Title: Drosophila melanogaster CG6153 (PITH domain-containing protein CG6153)

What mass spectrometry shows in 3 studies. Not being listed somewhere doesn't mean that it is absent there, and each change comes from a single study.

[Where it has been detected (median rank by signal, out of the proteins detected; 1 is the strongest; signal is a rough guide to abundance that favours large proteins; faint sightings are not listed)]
  testis	#1600 of 5700 (1 study)
  preblastoderm embryo extract	#1000 of 2500 (1 study)

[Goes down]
  dissected guts of adult female Drosophila melanogaster | P. entomophila infection (16 h) vs uninfected | 2× (n=5)